# GCD10 tRNA (adenine(58)-N(1))-methyltransferase non-catalytic subunit TRM6 in Saccharomyces cerevisiae

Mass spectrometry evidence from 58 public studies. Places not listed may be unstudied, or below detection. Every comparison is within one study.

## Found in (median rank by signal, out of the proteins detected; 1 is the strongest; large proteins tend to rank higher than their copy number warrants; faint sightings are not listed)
- cultured cells	rank 1600 of 3600 (55 studies, middle half 1100 to 1800)

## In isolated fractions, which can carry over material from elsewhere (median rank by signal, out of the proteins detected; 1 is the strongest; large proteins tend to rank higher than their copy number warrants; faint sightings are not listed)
- cultured cells, 24,000 g pellet	rank 890 of 3400 (1 study)
- cultured cells, chromatin	rank 1100 of 4300 (2 studies, 900 to 1300)
- cultured cells, crude membranes	rank 1000 of 3500 (1 study)
- cultured cells, 12,000 g pellet	rank 1100 of 3600 (1 study)

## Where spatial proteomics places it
- nucleus	yeast cells

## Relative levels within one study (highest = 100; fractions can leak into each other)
- fractions of cultured cells: whole 100, crude membranes 63, carbonate-washed membranes 36, ER membranes, Rtn1 immunoisolation 26

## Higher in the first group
- Hsf1 depletion with Msn2/Msn4 deletion vs wild type, at 37 °C for 60 min — Saccharomyces cerevisiae cells — 1.5x (n=3)
- 2 h recovery vs YPE growth, wild type — Saccharomyces cerevisiae cells — 1.6x (n=3)
- atg13 pho81 double deletion vs wild type, both under nitrogen starvation — Saccharomyces cerevisiae W303-derived yeast cells — 1.5x (n=3)

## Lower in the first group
- tunicamycin (4 h) vs untreated — wild-type Saccharomyces cerevisiae cells grown in SCD medium — 1.5x (n=4)

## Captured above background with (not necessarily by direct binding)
- FLAG-tagged Jlp2 pull-down vs HA-tagged Jlp2 control — anti-FLAG pull-downs from Saccharomyces cerevisiae cells — 8.1x (n=4)

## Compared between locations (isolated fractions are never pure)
- Elo3-isolated ER membranes vs whole cell lysate — Saccharomyces cerevisiae cells expressing Elo3 bait grown in SCD complete medium — 2.4x lower (n=3)
- Rtn1-isolated ER membranes vs whole cell lysate — Saccharomyces cerevisiae cells expressing Rtn1 bait grown in SCD complete medium — 2.5x lower (n=3)